== TOLLIP – Macaca fascicularis brain cDNA clone: QtrA-18709, similar to human toll interacting protein (TOLLIP), mRNA, RefSeq: NM_019009.2, Macaca fascicularis ==

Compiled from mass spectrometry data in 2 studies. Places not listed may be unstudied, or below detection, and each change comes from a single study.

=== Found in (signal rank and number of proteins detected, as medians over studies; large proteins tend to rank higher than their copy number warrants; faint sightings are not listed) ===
cerebral cortex	rank 1300 of 5300 (1 study)
spinal cord	rank 1600 of 5200 (1 study)

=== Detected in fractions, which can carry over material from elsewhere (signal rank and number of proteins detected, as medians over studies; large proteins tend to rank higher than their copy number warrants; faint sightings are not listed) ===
cerebral cortex, synaptosomes	rank 580 of 7900 (1 study)